RIM101 – pH-response transcription factor pacC/RIM101 in Saccharomyces cerevisiae

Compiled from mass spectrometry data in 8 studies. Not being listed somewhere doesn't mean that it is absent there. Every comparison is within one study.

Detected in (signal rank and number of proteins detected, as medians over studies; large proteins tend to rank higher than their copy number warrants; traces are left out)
* cultured cells [no. 2600 of 4000 (3 studies, 1900 to 3300)]

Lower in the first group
* chromatin fraction of alpha-factor G1-arrested Saccharomyces cerevisiae cells; Zeocin vs untreated, in wild-type cells: 1.4-fold (n=3)
* Saccharomyces cerevisiae BY4741 cells; 2 h glycerol at 37°C vs glucose, wild type: 2.3-fold (n=4)
* mitochondria isolated from Saccharomyces cerevisiae YPH499 cells; Sam37 S194E,S199E,T201E phosphomimetic mutant vs wild type, both at 37 °C: 1.8-fold (n=4)

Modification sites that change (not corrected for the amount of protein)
* S287 phosphorylation (P33400): Saccharomyces cerevisiae BY4741 cells; starvation vs exponential growth: 3.7-fold lower (n=2)
* S329 phosphorylation (P33400): Saccharomyces cerevisiae wild-type cells grown in synthetic dextrose complete medium; nitrogen starvation vs exponential growth, wild type: 1.8-fold higher (n=6)